Title: IGF1R, Tyrosine-protein kinase receptor, Sus scrofa

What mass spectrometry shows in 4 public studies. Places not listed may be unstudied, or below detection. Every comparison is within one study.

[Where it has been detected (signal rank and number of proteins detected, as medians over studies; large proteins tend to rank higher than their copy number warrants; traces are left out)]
- anterior pituitary cells | rank 820 of 6400 (1 study)
- granulosa cells | rank 1500 of 3700 (2 studies, 1100 to 2000)

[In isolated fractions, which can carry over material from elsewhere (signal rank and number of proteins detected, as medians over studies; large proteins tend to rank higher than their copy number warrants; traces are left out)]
- gastric parietal cells, stimulation-associated vesicles | rank 560 of 2400 (1 study)
- gastric parietal cells, tubulovesicles | rank 580 of 2400 (1 study)